WASHC4, WASH complex subunit 4 in Homo sapiens (entries 1 to 228 of 685)

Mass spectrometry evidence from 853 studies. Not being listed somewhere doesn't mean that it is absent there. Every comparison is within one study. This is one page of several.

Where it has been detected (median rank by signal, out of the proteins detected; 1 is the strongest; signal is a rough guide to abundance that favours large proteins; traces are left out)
* Ewing sarcoma cells: rank 640 of 7300 (1 study)
* GSC456 glioblastoma stem cells: rank 690 of 7000 (1 study)
* MEL202 R625G-DEG cells: rank 800 of 7900 (1 study)
* kidney tubular epithelial cells: rank 880 of 9200 (1 study)
* GAMG cells: rank 750 of 6600 (1 study)
* macrophages: rank 580 of 3900 (1 study)
* synovial membrane: rank 880 of 7000 (1 study)
* cervical squamous cell carcinoma cells: rank 890 of 6300 (1 study)
* BLM cells: rank 1000 of 7700 (1 study)
* RCC4 cells: rank 940 of 6300 (1 study)
* iPSC-derived midbrain progenitor cells: rank 970 of 6700 (1 study)
* THP-1 macrophages (Homo sapiens with Vaccinia virus): rank 1000 of 7200 (1 study)
* pleura: rank 910 of 5500 (1 study)
* ovarian clear cell carcinoma cells: rank 960 of 6100 (1 study)
* A549 cells (Homo sapiens with Severe acute respiratory syndrome coronavirus 2): rank 920 of 5500 (2 studies, 140 to 1700)
* SK-MEL-147 cells: rank 1100 of 8000 (1 study)
* HFFF2 cells: rank 1000 of 6700 (1 study)
* NALM-6 cells: rank 1200 of 8100 (1 study)
* sputum: rank 660 of 2600 (1 study)
* HCCLM3 cells: rank 1000 of 5800 (1 study)
* endothelial cells: rank 860 of 4300 (1 study)
* OVCAR-8 cells: rank 1100 of 6300 (2 studies, 240 to 1900)
* liver sinusoidal endothelial cells: rank 1200 of 6800 (1 study)
* diffuse intrinsic pontine glioma cells: rank 720 of 2600 (1 study)
* HFFF2 cells (Homo sapiens with Human betaherpesvirus 5): rank 1200 of 6800 (1 study)
* mesangial cells: rank 1200 of 6800 (1 study)
* MCF7 and T47D cells: rank 1300 of 7400 (1 study)
* 1BR3-hTERT cells: rank 1300 of 7400 (1 study)
* foreskin fibroblasts: rank 1100 of 5100 (2 studies, 600 to 1600)
* renal proximal tubular epithelial cells (Homo sapiens with BK polyomavirus): rank 1400 of 7500 (1 study)
* SaOS-2 cells: rank 1300 of 7000 (1 study)
* BJ fibroblasts: rank 800 of 2500 (1 study)
* monocytes (Homo sapiens with Zika virus): rank 850 of 2800 (1 study)
* valve interstitial cells: rank 1400 of 7600 (1 study)
* renal proximal tubular epithelial cells: rank 1400 of 7500 (1 study)
* TIG-3 cells: rank 1300 of 6700 (1 study)
* Tig120 fibroblasts: rank 960 of 3500 (1 study)
* NCI-H1568 cells: rank 1400 of 7200 (1 study)
* UM-UC-3 cells: rank 1100 of 4100 (2 studies, 810 to 1300)
* QH cells: rank 970 of 3500 (1 study)
* A549-hACE2 cells: rank 1300 of 6700 (1 study)
* iPSC-derived neuronal cells: rank 1400 of 7600 (1 study)
* CD34+ hematopoietic stem/progenitor cells: rank 1400 of 7000 (1 study)
* TEX cells: rank 1400 of 6800 (1 study)
* bone marrow stromal stem cells: rank 1000 of 3700 (1 study)
* HFFF-TERT fibroblasts: rank 1400 of 6900 (2 studies, 1200 to 1600)
* A549 cells (Homo sapiens with Influenza B virus): rank 1200 of 5300 (1 study)
* brain organoids (Homo sapiens with Oropouche virus): rank 1200 of 5200 (1 study)
* tumor pericytes: rank 1300 of 5600 (1 study)
* AsPC-1 cells: rank 1200 of 5300 (2 studies, 1100 to 1400)
* SNU-423 cells: rank 1400 of 6600 (1 study)
* melanoma: rank 1500 of 7400 (2 studies, 640 to 2300)
* limbal epithelial stem cells: rank 1100 of 4100 (1 study)
* HFFF-TERT fibroblasts (Homo sapiens with Vaccinia virus): rank 1400 of 6900 (2 studies, 1200 to 1700)
* A549-hACE2 cells (Homo sapiens with Severe acute respiratory syndrome coronavirus 2): rank 1400 of 6700 (1 study)
* NCI-H1975 cells: rank 1300 of 5500 (2 studies)
* NCI-H838 cells: rank 990 of 3100 (1 study)
* lung microvascular endothelial cells: rank 1200 of 4600 (1 study)
* high-grade glioma: rank 1200 of 4600 (1 study)
* intestinal epithelial cell monolayers: rank 1400 of 5500 (1 study)
* SW1990 cells: rank 1500 of 7000 (1 study)
* organotypic epidermis: rank 1500 of 6700 (1 study)
* patient-derived tumoroids: rank 1500 of 6600 (1 study)
* meninges: rank 1000 of 3100 (1 study)
* dermal lymphatic endothelial cells: rank 1300 of 4600 (1 study)
* cultured adipocytes: rank 1500 of 6000 (1 study)
* HCC38 cells: rank 590 of 960 (1 study)
* mammary epithelial and breast cancer cell lines: rank 1200 of 4300 (1 study)
* hepatic stellate cells: rank 1500 of 6400 (1 study)
* sperm: rank 1400 of 5000 (3 studies, 1200 to 2600)
* bile duct: rank 1300 of 4600 (1 study)
* iPSC-derived microglia: rank 1300 of 4800 (4 studies, 720 to 2100)
* urothelial cells (Homo sapiens with BK polyomavirus): rank 1700 of 7500 (1 study)
* peripheral blood AML blasts: rank 1400 of 5500 (1 study)
* placenta barrier model: rank 1600 of 7000 (1 study)
* iPSC-derived astrocytes (Homo sapiens with JC polyomavirus): rank 1700 of 7600 (1 study)
* cancer-associated fibroblasts: rank 1600 of 6700 (2 studies)
* SW480 and SW620 cells: rank 1200 of 3700 (1 study)
* synovial fibroblasts: rank 1500 of 6000 (1 study)
* urothelial cells: rank 1700 of 7500 (1 study)
* pericytes: rank 1600 of 6500 (1 study)
* fibroblasts (Homo sapiens with Murine respirovirus): rank 1700 of 7300 (1 study)
* kidney tubules: rank 1400 of 5000 (1 study)
* peripheral blood leukemia cells: rank 1500 of 5600 (3 studies, 1400 to 1600)
* Hep3B2.1-7 cells: rank 1600 of 6600 (1 study)
* lentoid bodies: rank 1900 of 8700 (1 study)
* coronary artery smooth muscle cells: rank 1300 of 4000 (1 study)
* skin-derived mast cells: rank 1300 of 4100 (1 study)
* MNT-1 cells: rank 1500 of 5800 (2 studies, 1200 to 1800)
* fibroblasts (Homo sapiens with human cytomegalovirus): rank 1600 of 6600 (1 study)
* HUVEC: rank 1600 of 6300 (6 studies, 610 to 3800)
* D283 Med cells: rank 2000 of 9600 (1 study)
* iPSC-derived endothelial cells: rank 1700 of 6700 (1 study)
* cultured breast cell line: rank 1700 of 6900 (1 study)
* colorectal cancer organoids: rank 1600 of 6300 (2 studies)
* mesenchymal stem cells: rank 1400 of 4800 (4 studies, 1300 to 2300)
* fibroblasts (Homo sapiens with Human betaherpesvirus 5): rank 1700 of 6900 (1 study)
* MCF7-TR cells: rank 1200 of 3100 (1 study)
* SUIT-2 cells: rank 960 of 2100 (1 study)
* A-498 cells: rank 1800 of 7400 (1 study)
* soleus muscle: rank 1400 of 4700 (2 studies, 770 to 2100)
* interventricular septum: rank 1600 of 5400 (1 study)
* iPSC-derived macrophages: rank 1400 of 4500 (4 studies, 900 to 1900)
* RC-K8 cells: rank 1900 of 7800 (1 study)
* GP2d cells: rank 1700 of 6200 (1 study)
* dermal microvascular endothelial cells: rank 1700 of 6700 (2 studies, 610 to 2900)
* K029A cells: rank 1700 of 6600 (1 study)
* HFF-1 cells (Homo sapiens with Human betaherpesvirus 5): rank 1500 of 5100 (1 study)
* RPE1 cells: rank 1500 of 4600 (3 studies, 1400 to 2100)
* HFFF-TERT fibroblasts (Homo sapiens with human cytomegalovirus): rank 1600 of 5800 (1 study)
* cancer cell lines: rank 1800 of 6900 (2 studies, 1500 to 2100)
* Ewing sarcoma xenograft tumors (Homo sapiens with Mus musculus): rank 1600 of 5600 (1 study)
* U251 cells: rank 1800 of 6600 (2 studies, 1500 to 2100)
* skeletal muscle myotubes: rank 1300 of 3400 (2 studies, 460 to 2100)
* liver spheroids: rank 1700 of 5900 (1 study)
* kidney cortex: rank 1500 of 4600 (2 studies, 1100 to 2000)
* Hs 766T cells: rank 1000 of 2100 (1 study)
* kidney tubulointerstitium: rank 1900 of 6800 (1 study)
* bone marrow mesenchymal stem cells: rank 1400 of 4000 (1 study)
* retinal pigment epithelium: rank 1900 of 7100 (1 study)
* BxPC-3 cells: rank 1300 of 3400 (2 studies)
* cholangiocytes: rank 2000 of 7500 (1 study)
* cultured cancer cells: rank 2100 of 8300 (1 study)
* LS1034 cells: rank 2100 of 7900 (1 study)
* OCI-Ly1 cells: rank 2100 of 7900 (1 study)
* Panc 10.05 cells: rank 1700 of 5500 (1 study)
* MRC-5 cells: rank 1400 of 3500 (1 study)
* A549-ACE2 cells: rank 1800 of 6000 (2 studies, 990 to 2700)
* HPNE cells: rank 1700 of 4900 (1 study)
* hTERT RPE-1 cells: rank 2000 of 7100 (3 studies, 1100 to 2300)
* iPSC-derived neural cells: rank 2200 of 8300 (1 study)
* OKF6/TERT1 cells: rank 1500 of 4100 (1 study)
* blood neutrophils: rank 1500 of 4000 (7 studies, 880 to 2400)
* HPAF-II cells: rank 1700 of 4900 (1 study)
* UPMD2 cells: rank 1400 of 3200 (1 study)
* A549 cells: rank 2000 of 6400 (22 studies, middle half 1700 to 2500)
* ML-2 cells: rank 1900 of 5800 (1 study)
* SNU-C5 cells (Homo sapiens with Escherichia coli): rank 2400 of 9100 (1 study)
* HMy2.C1R cells: rank 2200 of 7700 (1 study)
* intermediate monocytes: rank 1600 of 4100 (1 study)
* enteroids: rank 2000 of 6300 (1 study)
* SW1463 cells: rank 2300 of 8600 (1 study)
* HFF-1 cells: rank 1700 of 4700 (4 studies, 1300 to 3400)
* stratum corneum: rank 1500 of 3500 (1 study)
* A549-ACE2 cells (Homo sapiens with Severe acute respiratory syndrome coronavirus 2): rank 1900 of 6000 (2 studies, 960 to 2900)
* A673 cells: rank 1900 of 5900 (2 studies, 1800 to 2100)
* Calu-3 cells (Homo sapiens with Severe acute respiratory syndrome coronavirus 2): rank 2200 of 7400 (3 studies, 1200 to 3200)
* bone marrow mesenchymal stromal cells: rank 1800 of 4800 (2 studies, 1500 to 2000)
* NCI-H929 cells: rank 2400 of 8500 (1 study)
* SK-MEL-28 cells: rank 2700 of 11000 (1 study)
* esophagus: rank 2000 of 5800 (3 studies, 640 to 2500)
* dermal fibroblasts: rank 2000 of 5700 (8 studies, middle half 1800 to 2200)
* articular chondrocytes: rank 2200 of 7200 (1 study)
* PNT1A cells: rank 1900 of 5300 (1 study)
* SNU-C5 cells: rank 2300 of 8000 (1 study)
* CD4+CCR6+ T cells: rank 1800 of 5000 (1 study)
* iPSC-derived myoblasts: rank 2000 of 5700 (1 study)
* EOL-1 cells: rank 2000 of 5900 (1 study)
* Huh7 cells (Homo sapiens with SARS coronavirus): rank 2100 of 6500 (1 study)
* UPMM2 cells: rank 1400 of 3000 (1 study)
* peripheral blood mononuclear cells: rank 2100 of 6100 (4 studies, 1700 to 3400)
* UPMM3 cells: rank 1500 of 3200 (1 study)
* SK-OV-3 cells: rank 1600 of 3900 (2 studies, 1400 to 1900)
* iPSC-derived cortical neurons: rank 1800 of 4600 (1 study)
* myoblasts: rank 1500 of 3400 (1 study)
* B cells: rank 1900 of 4900 (2 studies, 1700 to 2000)
* hESC-derived organoids: rank 2300 of 7200 (1 study)
* Ramos cells: rank 2200 of 6600 (3 studies, 2000 to 2400)
* ovarian tumor: rank 2300 of 7300 (3 studies, 2200 to 3300)
* A549 cells (Homo sapiens with Influenza A virus): rank 2300 of 7100 (4 studies, 1300 to 3700)
* SW1710 cells: rank 1400 of 2500 (1 study)
* HPAC cells: rank 2100 of 6100 (1 study)
* BJ-5ta cells: rank 2200 of 6400 (1 study)
* Huh7 cells (Homo sapiens with MERS coronavirus): rank 2200 of 6900 (1 study)
* myoblasts (Homo sapiens with Zika virus): rank 1500 of 3300 (1 study)
* adrenal gland: rank 2200 of 6900 (2 studies, 2200 to 2300)
* endothelial colony forming cells: rank 2500 of 8300 (1 study)
* LS180 cells: rank 2800 of 11000 (1 study)
* pericytes (Homo sapiens with Human immunodeficiency virus 1 with Severe acute respiratory syndrome coronavirus 2): rank 2200 of 6500 (1 study)
* OE33 cells: rank 1800 of 4600 (2 studies, 1400 to 2300)
* BT-549 cells: rank 2300 of 7000 (3 studies, 1900 to 2800)
* keratinocytes: rank 1700 of 4100 (4 studies, 1300 to 2500)
* NCI-H660 cells: rank 2700 of 9500 (1 study)
* iPS cells: rank 1800 of 4300 (3 studies, 1700 to 4200)
* induced neurons: rank 2400 of 7600 (3 studies, 2200 to 2600)
* HFFF-TERT fibroblasts (Homo sapiens with Human betaherpesvirus 5): rank 2300 of 7000 (2 studies)
* U-87 MG cells: rank 1500 of 3000 (3 studies, 430 to 2300)
* AMO-1 cells: rank 2000 of 5300 (1 study)
* SKOV3-IP1 cells: rank 2200 of 6300 (1 study)
* glioblastoma cells: rank 2400 of 7200 (3 studies, 1400 to 2700)
* JJN-3 cells: rank 2600 of 8400 (1 study)
* pancreas: rank 2200 of 6300 (2 studies, 1900 to 2600)
* pancreatic tumor: rank 2600 of 8200 (2 studies, 1600 to 3500)
* adipocytes: rank 1700 of 3700 (2 studies, 1300 to 2100)
* HCA2 fibroblasts: rank 1200 of 2000 (1 study)
* OCI-AML3 cells: rank 1900 of 4300 (3 studies, 360 to 2000)
* heart left ventricle: rank 2100 of 5500 (3 studies, 1400 to 2500)
* A549 cells (Homo sapiens with Human adenovirus C serotype 5): rank 2100 of 5600 (1 study)
* paraganglioma: rank 1700 of 3500 (1 study)
* stem cell-derived cerebral organoids: rank 2100 of 5600 (1 study)
* OCI-AML5 cells: rank 2200 of 5900 (1 study)
* differentiated neural progenitor cells: rank 2200 of 5900 (1 study)
* PSN1 cells: rank 2700 of 8900 (1 study)
* brain microvascular endothelial cells: rank 2000 of 4900 (5 studies, 1700 to 3500)
* embryoid bodies: rank 2400 of 7200 (1 study)
* pericytes (Homo sapiens with Severe acute respiratory syndrome coronavirus 2): rank 2300 of 6500 (1 study)
* anterior lens capsule: rank 2100 of 5500 (1 study)
* Kasumi-1 cells: rank 1900 of 4500 (3 studies, 1900 to 2100)
* iPSC-derived retinal pigment epithelium: rank 2500 of 7600 (1 study)
* pelvis: rank 2100 of 5400 (1 study)
* OV81.2 cells: rank 2400 of 7200 (1 study)
* HUVEC-CS cells: rank 2200 of 5900 (1 study)
* AC16 cells: rank 2300 of 6500 (2 studies, 2200 to 2500)
* DAOY cells: rank 2200 of 5900 (2 studies, 1600 to 2800)
* SK-BR-3 cells: rank 2200 of 5600 (1 study)
* mature monocyte-derived dendritic cells: rank 1800 of 3800 (1 study)
* 451Lu cells: rank 1800 of 4000 (1 study)
* 1321N1 cells: rank 3000 of 11000 (1 study)
* monocyte-derived macrophages: rank 2100 of 5000 (8 studies, middle half 1500 to 2200)
* MCF10A cells: rank 2500 of 7200 (5 studies, 2000 to 3800)
* internal thoracic artery endothelial cells: rank 1600 of 3000 (1 study)
* microglia: rank 2500 of 7200 (1 study)
* Merkel cell carcinoma xenograft tumor (Homo sapiens with Mus musculus): rank 3000 of 11000 (1 study)
* trigeminal ganglion: rank 1400 of 2300 (1 study)
* HT-1080 cells: rank 2400 of 6600 (4 studies, 2000 to 3300)
* midbrain organoids: rank 2300 of 6300 (1 study)
* meibomian gland carcinoma cells: rank 1800 of 3800 (1 study)
* gingival crevicular fluid (Homo sapiens with microbial community): rank 1500 of 2500 (1 study)